## appA (ABC-type transport system, oligopeptide-family solute-binding protein) in Clostridioides difficile

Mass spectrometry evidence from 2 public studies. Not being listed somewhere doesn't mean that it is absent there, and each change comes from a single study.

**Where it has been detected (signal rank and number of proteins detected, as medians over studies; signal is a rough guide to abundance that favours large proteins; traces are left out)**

cultured cells (Clostridioides difficile with Agathobacter rectalis) | #150 of 1700 (1 study)
cultured cells | #150 of 1700 (2 studies, 86 to 210)

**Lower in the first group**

co-culture with Agathobacter rectalis vs mono-culture [Clostridioides difficile 630 grown anaerobically in mGAM medium]: 1.6x (n=4)